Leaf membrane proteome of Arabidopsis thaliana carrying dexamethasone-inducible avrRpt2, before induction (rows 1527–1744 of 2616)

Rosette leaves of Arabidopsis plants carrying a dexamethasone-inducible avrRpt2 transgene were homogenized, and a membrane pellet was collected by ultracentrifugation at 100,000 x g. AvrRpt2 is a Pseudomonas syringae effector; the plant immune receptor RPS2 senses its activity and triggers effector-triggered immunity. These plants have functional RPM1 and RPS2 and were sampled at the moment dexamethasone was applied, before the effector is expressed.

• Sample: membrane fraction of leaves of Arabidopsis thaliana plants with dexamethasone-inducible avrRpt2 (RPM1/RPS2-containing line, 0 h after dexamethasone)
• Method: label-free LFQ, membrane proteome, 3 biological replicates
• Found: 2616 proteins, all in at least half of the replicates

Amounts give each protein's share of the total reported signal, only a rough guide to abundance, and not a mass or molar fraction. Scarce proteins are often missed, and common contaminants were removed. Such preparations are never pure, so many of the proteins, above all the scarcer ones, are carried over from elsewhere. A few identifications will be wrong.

1527. CSY4, Citrate synthase 4, mitochondrial | 46 ppm, known location: mitochondrion
1528. MEBL, Membrane protein of ER body-like protein | 46 ppm, seen in 2 of 3, known location: endoplasmic reticulum
1529. DJA6, Chaperone protein dnaJ A6, chloroplastic | 46 ppm, known location: plastid and chloroplast
1530. CPP1, Protein CHAPERONE-LIKE PROTEIN OF POR1, chloroplastic | 45 ppm, known location: mitochondrion and plastid
1531. BETAC-AD, Beta-adaptin-like protein C | 45 ppm, known location: Golgi and cytoplasmic vesicle
1532. TWN2, Valine--tRNA ligase, mitochondrial 1 | 45 ppm, known location: mitochondrion and cytoplasm
1533. PLGG1, Plastidal glycolate/glycerate translocator 1, chloroplastic | 45 ppm, known location: plastid and chloroplast
1534. MSR1, Protein MANNAN SYNTHESIS-RELATED 1 | 45 ppm, known location: Golgi
1535. PDF2.3, Defensin-like protein 1 | 45 ppm, known location: secreted
1536. HPR2, Glyoxylate/hydroxypyruvate reductase A HPR2 | 45 ppm, known location: cytoplasm
1537. CHUP1, Protein CHUP1, chloroplastic | 45 ppm, known location: plastid and chloroplast
1538. At4g12340, copper ion binding | 45 ppm
1539. At5g22580, Stress-response A/B barrel domain-containing protein At5g22580 | 45 ppm
1540. At5g14120, Major facilitator superfamily protein | 45 ppm
1541. ALEU, Thiol protease aleurain | 45 ppm, known location: vacuole
1542. AT3G44100.1, MD-2-related lipid recognition domain-containing protein | 44 ppm
1543. EIF4G, Eukaryotic translation initiation factor 4G | 44 ppm
1544. ACX1, Peroxisomal acyl-coenzyme A oxidase 1 | 44 ppm, known location: peroxisome
1545. EMB2731, ER membrane protein complex subunit 8/9 homolog | 44 ppm
1546. GSDA, Guanosine deaminase | 44 ppm, known location: cytoplasm and nucleus
1547. GAUT9, Probable galacturonosyltransferase 9 | 44 ppm, known location: Golgi
1548. PHS1, Alpha-glucan phosphorylase 1 | 44 ppm, known location: plastid and chloroplast
1549. WPP2, WPP domain-containing protein 2 | 44 ppm, known location: nucleus and cytoplasm
1550. SDH7A, Succinate dehydrogenase subunit 7A, mitochondrial | 44 ppm, known location: mitochondrion
1551. PDIL5-2, Protein disulfide-isomerase 5-2 | 44 ppm, known location: membrane
1552. PECT1, Ethanolamine-phosphate cytidylyltransferase | 44 ppm, known location: mitochondrion
1553. CJD1, Protein CHLOROPLAST J-LIKE DOMAIN 1, chloroplastic | 44 ppm, known location: plastid and chloroplast
1554. CPK32, Calcium-dependent protein kinase 32 | 44 ppm, known location: nucleus and membrane
1555. AT3G07720.1, Galactose oxidase/kelch repeat superfamily protein | 44 ppm
1556. SNX1, Sorting nexin 1 | 44 ppm, known location: cytoplasm and endosome membrane
1557. PK, Pyridoxal kinase | 44 ppm
1558. AT1G20220.1, Alba DNA/RNA-binding protein | 44 ppm
1559. HIPL1, HIPL1 protein | 43 ppm, known location: cell membrane
1560. FAX2, Protein FATTY ACID EXPORT 2, chloroplastic | 43 ppm, known location: plastid and chloroplast
1561. CLPP4, ATP-dependent Clp protease proteolytic subunit 4, chloroplastic | 43 ppm, known location: plastid and chloroplast
1562. At5g42765, INVOLVED IN: biological_process unknown | 43 ppm, seen in 2 of 3
1563. At5g11560, catalytics | 43 ppm
1564. PTI13, PTI1-like tyrosine-protein kinase 3 | 43 ppm, seen in 2 of 3, known location: cell membrane
1565. SSL9, Protein STRICTOSIDINE SYNTHASE-LIKE 9 | 43 ppm, known location: vacuole
1566. SKP1A/SKP1B, SKP1-like protein 1A | 43 ppm, known location: nucleus and cytoplasm
1567. KEA2, K(+) efflux antiporter 2, chloroplastic | 43 ppm, known location: plastid and chloroplast
1568. VAC14, Protein VAC14 homolog | 43 ppm, known location: cytoplasm and vacuole
1569. CPK5/CPK26/CPK6, Calcium-dependent protein kinase 5 | 43 ppm, known location: membrane
1570. PSD3, Phosphatidylserine decarboxylase proenzyme 3 | 43 ppm, known location: endoplasmic reticulum
1571. FUM1, Fumarate hydratase 1, mitochondrial | 43 ppm, known location: mitochondrion
1572. VPS11, Vacuolar protein-sorting-associated protein 11 homolog | 43 ppm, known location: vacuole and prevacuolar compartment membrane
1573. LYSA2, Diaminopimelate decarboxylase 2, chloroplastic | 43 ppm, known location: plastid and chloroplast
1574. MSI4, WD-40 repeat-containing protein MSI4 | 43 ppm, known location: nucleus
1575. ABCB28, ABC transporter B family member 28 | 43 ppm, known location: membrane
1576. OXP1, 5-oxoprolinase 1 | 43 ppm, known location: cytoplasm
1577. PPA2, Soluble inorganic pyrophosphatase 2 | 43 ppm, known location: cytoplasm
1578. FAD6, Omega-6 fatty acid desaturase, chloroplastic | 43 ppm, known location: plastid and chloroplast
1579. AT1G30470, SIT4 phosphatase-associated family protein | 42 ppm
1580. AGD9, Probable ADP-ribosylation factor GTPase-activating protein AGD9 | 42 ppm
1581. At1g29660, GDSL esterase/lipase At1g29660 | 42 ppm, seen in 2 of 3, known location: secreted and extracellular space
1582. At1g76810, eukaryotic translation initiation factor 2 (eIF-2) family protein | 42 ppm
1583. AT1G65820, microsomal glutathione s-transferase, putative | 42 ppm, seen in 2 of 3
1584. GAE6, UDP-glucuronate 4-epimerase 6 | 42 ppm, known location: Golgi
1585. NTRC, NADPH-dependent thioredoxin reductase 3 | 42 ppm, known location: plastid and chloroplast
1586. At2g25520, Probable sugar phosphate/phosphate translocator At2g25520 | 42 ppm, known location: membrane
1587. GWD1, Alpha-glucan water dikinase 1, chloroplastic | 42 ppm, known location: plastid and chloroplast
1588. MIC10, MICOS complex subunit MIC10 | 42 ppm, known location: mitochondrion
1589. FAX3, Protein FATTY ACID EXPORT 3, chloroplastic | 42 ppm, known location: plastid and chloroplast
1590. AT5G17710.1, Co-chaperone GrpE family protein | 42 ppm
1591. At1g21680, DPP6 N-terminal domain-like protein | 42 ppm
1592. TIM10, Mitochondrial import inner membrane translocase subunit TIM10 | 42 ppm, known location: mitochondrion
1593. At3g28270, UPF0496 protein At3g28270 | 42 ppm, known location: membrane
1594. BCB, Blue copper protein | 42 ppm, known location: cell membrane
1595. At2g30620, Histone H1.2 | 41 ppm, seen in 2 of 3, known location: nucleus and chromosome
1596. HXK2, Hexokinase-2 | 41 ppm, known location: mitochondrion
1597. ND6, NADH-ubiquinone oxidoreductase chain 6 | 41 ppm, known location: mitochondrion
1598. VPS45, Vacuolar protein sorting-associated protein 45 homolog | 40 ppm, known location: Golgi and early endosome
1599. PME1, Pectinesterase 1 | 40 ppm, known location: secreted and cell wall
1600. PPL1, PsbP-like protein 1, chloroplastic | 40 ppm, known location: plastid and chloroplast
1601. At1g16350, Inosine-5'-monophosphate dehydrogenase 2 | 40 ppm, known location: cytoplasm
1602. PMD1, Peroxisomal and mitochondrial division factor 1 | 40 ppm, known location: peroxisome and mitochondrion
1603. EULS3, Ricin B-like lectin EULS3 | 40 ppm, known location: nucleus and cytoplasm
1604. GEP, Probable glutamyl endopeptidase, chloroplastic | 40 ppm, known location: plastid and chloroplast
1605. At5g58090, Glucan endo-1,3-beta-glucosidase 6 | 40 ppm, known location: cell membrane
1606. PFK1, ATP-dependent 6-phosphofructokinase 1 | 40 ppm, known location: cytoplasm
1607. At1g52360, Coatomer subunit beta'-2 | 40 ppm, known location: cytoplasm and Golgi
1608. PYRD, Dihydroorotate dehydrogenase (quinone), mitochondrial | 40 ppm, known location: mitochondrion
1609. At4g10320, Isoleucine--tRNA ligase, cytoplasmic | 40 ppm, known location: cytoplasm and cytosol
1610. PER23/PER22/PER10, Peroxidase 23 | 40 ppm, seen in 2 of 3, known location: secreted and vacuole
1611. At2g32450, Uncharacterized TPR repeat-containing protein At2g32450 | 40 ppm
1612. LHT1, Lysine histidine transporter 1 | 39 ppm, known location: cell membrane
1613. GET3A, ATPase GET3A | 39 ppm, known location: cytoplasm and cytosol
1614. TATB, Sec-independent protein translocase protein TATB, chloroplastic | 39 ppm, known location: plastid and chloroplast
1615. CURT1A, Protein CURVATURE THYLAKOID 1A, chloroplastic | 39 ppm, known location: plastid and chloroplast
1616. At1g64710, Alcohol dehydrogenase-like 4 | 39 ppm, known location: cytoplasm
1617. PFP-BETA1, Pyrophosphate--fructose 6-phosphate 1-phosphotransferase subunit beta 1 | 39 ppm, known location: cytoplasm
1618. WLIM2B, LIM domain-containing protein WLIM2b | 39 ppm, known location: cytoplasm and cytoskeleton
1619. SPHK1, Sphingosine kinase 1 | 39 ppm, known location: vacuole
1620. AT5G36210.1, alpha/beta-Hydrolases superfamily protein | 38 ppm
1621. At5g12110, Elongation factor 1-beta 1 | 38 ppm, known location: cell membrane
1622. UEV1D, Ubiquitin-conjugating enzyme E2 variant 1D | 38 ppm
1623. AT5G35680, Nucleic acid-binding, OB-fold-like protein | 38 ppm
1624. PRA1B4, PRA1 family protein B4 | 38 ppm, known location: endosome membrane
1625. EMB1027, Arginine--tRNA ligase, chloroplastic/mitochondrial | 38 ppm, known location: plastid and chloroplast
1626. SKD1, Protein SUPPRESSOR OF K(+) TRANSPORT GROWTH DEFECT 1 | 38 ppm, known location: cytoplasm and nucleus
1627. At1g78850, EP1-like glycoprotein 3 | 38 ppm, known location: secreted and cell wall
1628. TRN1, Transportin-1 | 38 ppm, known location: cytoplasm and nucleus
1629. At5g23890, LOCATED IN: mitochondrion, chloroplast thylakoid membrane, chloroplast, plastid, chloroplast envelope | 37 ppm
1630. MPC4, Mitochondrial pyruvate carrier 4 | 37 ppm, known location: mitochondrion
1631. HDT2, Histone deacetylase HDT2 | 37 ppm, known location: nucleus and nucleolus
1632. AT2G30200.1, catalytics | 37 ppm
1633. At4g00585, unknown protein | 37 ppm
1634. At4g08520, Coatomer subunit zeta-3 | 37 ppm, seen in 2 of 3, known location: cytoplasm and Golgi
1635. GAUT8, Galacturonosyltransferase 8 | 37 ppm, known location: Golgi
1636. RPN9B, 26S proteasome non-ATPase regulatory subunit 13 homolog B | 37 ppm
1637. MFP1, MAR-binding filament-like protein 1 | 37 ppm, seen in 2 of 3, known location: plastid and chloroplast
1638. At5g26710, Glutamate--tRNA ligase, cytoplasmic | 37 ppm, known location: cytoplasm and cytosol
1639. PIN4, Auxin efflux carrier component 4 | 37 ppm, known location: cell membrane
1640. SEC13B, Protein transport protein SEC13 homolog B | 37 ppm, known location: Golgi and endoplasmic reticulum
1641. AT5G03880.1, Thioredoxin family protein | 36 ppm
1642. At5g35170, Adenylate kinase 5, chloroplastic | 36 ppm, known location: plastid and chloroplast
1643. CESA6, Cellulose synthase A catalytic subunit 6 [UDP-forming] | 36 ppm, known location: cell membrane
1644. RLP51, Receptor-like protein 51 | 36 ppm, known location: cell membrane
1645. ATHX, Thioredoxin X, chloroplastic | 36 ppm, known location: plastid and chloroplast
1646. IIL1, 3-isopropylmalate dehydratase large subunit, chloroplastic | 36 ppm, known location: plastid and chloroplast
1647. At5g13200, GEM-like protein 5 | 36 ppm
1648. At3g04600, Tryptophan--tRNA ligase, cytoplasmic | 36 ppm, known location: cytoplasm and cytosol
1649. At2g20940, Protein of unknown function (DUF1279) | 36 ppm, seen in 2 of 3
1650. DCP5, Protein decapping 5 | 36 ppm, known location: cytoplasm and p-body
1651. AT3G54200.1, Late embryogenesis abundant (LEA) hydroxyproline-rich glycoprotein family | 36 ppm
1652. At5g42220, Ubiquitin-like superfamily protein | 36 ppm
1653. At1g11330, G-type lectin S-receptor-like serine/threonine-protein kinase At1g11330 | 36 ppm, known location: cell membrane
1654. ARAC5/ARAC4/ARAC3/…, Rac-like GTP-binding protein ARAC5 | 36 ppm, known location: cytoplasm and membrane
1655. At1g27190, Probable inactive receptor kinase At1g27190 | 36 ppm, known location: membrane
1656. At2g18110, Elongation factor 1-delta 2 | 36 ppm
1657. At4g13360, 3-hydroxyisobutyryl-CoA hydrolase-like protein 3, mitochondrial | 36 ppm, known location: mitochondrion
1658. At2g22795, unknown protein | 36 ppm
1659. IPS1/IPS3/IPS2, Inositol-3-phosphate synthase isozyme 1 | 35 ppm, known location: cytoplasm and cytosol
1660. PU1, Pullulanase 1, chloroplastic | 35 ppm, known location: plastid and chloroplast
1661. AT4G19880, Glutathione S-transferase family protein | 35 ppm
1662. NCA1, Protein NCA1 | 35 ppm, known location: cytoplasm and nucleus
1663. At4g13780, Methionine--tRNA ligase, cytoplasmic | 35 ppm, known location: cytoplasm and cytosol
1664. At4g26910, Dihydrolipoyllysine-residue succinyltransferase component of 2-oxoglutarate dehydrogenase complex 2, mitochondrial | 35 ppm, known location: mitochondrion
1665. ELF5A-3, Eukaryotic translation initiation factor 5A-3 | 35 ppm
1666. KAPP, Protein phosphatase 2C 70 | 35 ppm, seen in 2 of 3, known location: cell membrane
1667. AT3G11930, Adenine nucleotide alpha hydrolases-like superfamily protein | 35 ppm
1668. TUBA1, Tubulin alpha-1 chain | 35 ppm, seen in 2 of 3, known location: cytoplasm and cytoskeleton
1669. At1g10510, RNI-like superfamily protein | 35 ppm
1670. ABCG12, ABC transporter G family member 12 | 35 ppm, known location: cell membrane and endoplasmic reticulum
1671. DSK2B, Ubiquitin domain-containing protein DSK2b | 35 ppm, known location: nucleus and cytoplasm
1672. At5g07030, Eukaryotic aspartyl protease family protein | 35 ppm
1673. ILA, Protein ILITYHIA | 35 ppm
1674. At5g59250, D-xylose-proton symporter-like 3, chloroplastic | 35 ppm, known location: plastid and chloroplast
1675. At2g20280, Zinc finger CCCH domain-containing protein 21 | 35 ppm
1676. At1g69340, appr-1-p processing enzyme family protein | 35 ppm
1677. HPAT1, Hydroxyproline O-arabinosyltransferase 1 | 35 ppm, known location: Golgi
1678. At5g53650, unknown protein | 34 ppm
1679. At4g24830, Argininosuccinate synthase, chloroplastic | 34 ppm, known location: plastid and chloroplast
1680. AT3G18035.1, winged-helix DNA-binding transcription factor family protein | 34 ppm
1681. P5CSB, Delta-1-pyrroline-5-carboxylate synthase B | 34 ppm
1682. PYD2, Dihydropyrimidinase | 34 ppm, known location: endoplasmic reticulum
1683. CBSX2, CBS domain-containing protein CBSX2, chloroplastic | 34 ppm, known location: plastid and chloroplast
1684. VSR1, Vacuolar-sorting receptor 1 | 34 ppm, known location: membrane and Golgi
1685. IBI1, Aspartate--tRNA ligase 2, cytoplasmic | 34 ppm, known location: cytoplasm and cytosol
1686. AT1G21630, Calcium-binding EF hand family protein | 34 ppm
1687. MPK4, Mitogen-activated protein kinase 4 | 34 ppm, known location: cytoplasm and nucleus
1688. GSTF6, Glutathione S-transferase F6 | 34 ppm, seen in 2 of 3, known location: cytoplasm and cytosol
1689. RPP0C, Large ribosomal subunit protein uL10x | 33 ppm
1690. At4g38690, PLC-like phosphodiesterases superfamily protein | 33 ppm
1691. PVA11, Vesicle-associated protein 1-1 | 33 ppm, known location: endoplasmic reticulum and protein storage vacuole membrane
1692. UGT80B1, Sterol 3-beta-glucosyltransferase UGT80B1 | 33 ppm
1693. MES3, Methylesterase 3 | 33 ppm
1694. ACO4, 1-aminocyclopropane-1-carboxylate oxidase 4 | 33 ppm, seen in 2 of 3
1695. CLPP6, ATP-dependent Clp protease proteolytic subunit 6, chloroplastic | 33 ppm, known location: plastid and chloroplast
1696. At1g68590, Small ribosomal subunit protein cS23z | 33 ppm, known location: plastid and chloroplast
1697. LACS1, Long chain acyl-CoA synthetase 1 | 33 ppm, known location: endoplasmic reticulum
1698. DXR, 1-deoxy-D-xylulose 5-phosphate reductoisomerase, chloroplastic | 33 ppm, known location: plastid and chloroplast
1699. ASD1, Alpha-L-arabinofuranosidase 1 | 33 ppm, known location: secreted and extracellular space
1700. MORF9, Multiple organellar RNA editing factor 9, chloroplastic | 33 ppm, known location: plastid and chloroplast
1701. ORP3C, Oxysterol-binding protein-related protein 3C | 33 ppm
1702. DRP1C, Phragmoplastin DRP1C | 33 ppm, seen in 2 of 3, known location: cytoplasm and cytoskeleton
1703. HEME1, Uroporphyrinogen decarboxylase 1, chloroplastic | 33 ppm, known location: plastid and chloroplast
1704. AGD12, ADP-ribosylation factor GTPase-activating protein AGD12 | 33 ppm, known location: Golgi and cell membrane
1705. OST1A, Dolichyl-diphosphooligosaccharide--protein glycosyltransferase subunit 1A | 33 ppm, known location: endoplasmic reticulum
1706. At2g44230, Plant protein of unknown function (DUF946) | 33 ppm
1707. AT1G63830, PLAC8 family protein | 33 ppm, seen in 2 of 3
1708. AT1G48210, Protein kinase superfamily protein | 33 ppm
1709. KLCR1, Protein KINESIN LIGHT CHAIN-RELATED 1 | 33 ppm, known location: cytoplasm and cytoskeleton
1710. TOL1, TOM1-like protein 1 | 32 ppm, known location: membrane
1711. RABA1F, Ras-related protein RABA1f | 32 ppm, known location: cell membrane
1712. At5g42850, Thioredoxin-like protein Clot | 32 ppm
1713. MOT2, Molybdate transporter 2 | 32 ppm, known location: vacuole
1714. NSP5, Thiohydroximate-O-sulfate sulfur/sulfate-lyase (nitrile-forming) NSP5 | 32 ppm
1715. DHS2, Phospho-2-dehydro-3-deoxyheptonate aldolase 2, chloroplastic | 32 ppm, known location: plastid and chloroplast
1716. At5g56260, Putative 4-hydroxy-4-methyl-2-oxoglutarate aldolase 3 | 32 ppm
1717. ALA1, Phospholipid-transporting ATPase 1 | 32 ppm, known location: endoplasmic reticulum and cell membrane
1718. At1g13470, Protein of unknown function (DUF1262) | 32 ppm
1719. XK2, Xylulose kinase 2 | 32 ppm, known location: cytoplasm
1720. ATR1, NADPH--cytochrome P450 reductase 1 | 32 ppm, known location: endoplasmic reticulum
1721. AIG2A, Protein AIG2 A | 32 ppm
1722. EIF6-2, Eukaryotic translation initiation factor 6-2 | 32 ppm, known location: cytoplasm and nucleus
1723. CYP26-2, Peptidyl-prolyl cis-trans isomerase CYP26-2, chloroplastic | 32 ppm, known location: plastid and chloroplast
1724. PDC2, Pyruvate decarboxylase 2 | 32 ppm
1725. SCPL46, Serine carboxypeptidase-like 46 | 32 ppm, known location: secreted
1726. TOM20-3, Mitochondrial import receptor subunit TOM20-3 | 31 ppm, known location: mitochondrion
1727. GGP1, Gamma-glutamyl peptidase 1 | 31 ppm, known location: cytoplasm and cytosol
1728. APXT, L-ascorbate peroxidase T, chloroplastic | 31 ppm, seen in 2 of 3, known location: plastid and chloroplast
1729. FREE1, Protein FREE1 | 31 ppm, known location: cytoplasm and prevacuolar compartment membrane
1730. TIM44-2, Mitochondrial import inner membrane translocase subunit TIM44-2 | 31 ppm, known location: mitochondrion
1731. CYP37, Peptidyl-prolyl cis-trans isomerase CYP37, chloroplastic | 31 ppm, known location: plastid and chloroplast
1732. UGGT, UDP-glucose:glycoprotein glucosyltransferase | 31 ppm, known location: endoplasmic reticulum
1733. AT1G52730, Transducin/WD40 repeat-like superfamily protein | 31 ppm
1734. At1g16210, unknown protein | 31 ppm
1735. HSP70-4, Heat shock 70 kDa protein 4 | 31 ppm, known location: cytoplasm and cytosol
1736. PUMP5, Mitochondrial uncoupling protein 5 | 31 ppm, seen in 2 of 3, known location: mitochondrion
1737. RPS15AD, Small ribosomal subunit protein uS8x | 31 ppm
1738. MSRB2, Peptide methionine sulfoxide reductase B2, chloroplastic | 31 ppm, known location: plastid and chloroplast
1739. VPS39, Vacuolar sorting protein 39 | 31 ppm, known location: cytoplasm and vacuole
1740. CRK17, Cysteine-rich receptor-like protein kinase 17 | 31 ppm, known location: membrane
1741. ZEP, Zeaxanthin epoxidase, chloroplastic | 31 ppm, known location: plastid and chloroplast
1742. IPMS1/IPMS2, 2-isopropylmalate synthase 1, chloroplastic | 30 ppm, known location: plastid and chloroplast
1743. At3g15680, Ran BP2/NZF zinc finger-like superfamily protein | 30 ppm
1744. FKBP15-1, Peptidyl-prolyl cis-trans isomerase FKBP15-1 | 30 ppm, known location: endoplasmic reticulum